**Transcriptional repressor p66 alpha (I79_005066) in Cricetulus griseus**

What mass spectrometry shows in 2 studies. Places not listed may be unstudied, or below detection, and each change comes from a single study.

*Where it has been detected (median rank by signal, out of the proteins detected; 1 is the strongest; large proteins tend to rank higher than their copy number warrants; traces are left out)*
- CHO-K1GS cells  rank 970 of 4700 (1 study)
- CHO-K1 cells  rank 2000 of 5000 (2 studies, 1700 to 2200)

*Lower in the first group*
- stationary phase (168 h) vs exponential growth phase (96 h) [non-antibody-producing CHO-K1GS cells grown in shake-flask culture]: 1.8× (n=4)